# Homo sapiens Paraneoplastic antigen Ma6E (PNMA6E)

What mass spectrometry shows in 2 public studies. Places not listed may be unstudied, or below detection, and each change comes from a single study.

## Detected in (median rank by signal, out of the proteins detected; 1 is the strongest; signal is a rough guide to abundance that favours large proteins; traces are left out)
- testis  #2400 of 5700 (1 study)

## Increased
- human U1 promonocytic cells latently infected with HIV-1; DON vs untreated: 1.8-fold (n=3)
- human U1 promonocytic cells latently infected with HIV-1; DON plus prostratin vs untreated: 1.5-fold (n=3)